== Oryctolagus cuniculus NUDT12 Nucleoside diphosphate-linked moiety X motif 12 ==

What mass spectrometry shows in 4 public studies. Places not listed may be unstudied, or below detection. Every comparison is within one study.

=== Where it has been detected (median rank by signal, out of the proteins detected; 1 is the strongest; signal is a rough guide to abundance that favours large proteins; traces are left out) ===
  liver (Oryctolagus cuniculus with Rabbit haemorrhagic disease virus)	#420 of 1200 (1 study)
  liver	#490 of 800 (3 studies, 430 to 490)
  heart left ventricle	#1900 of 4300 (1 study)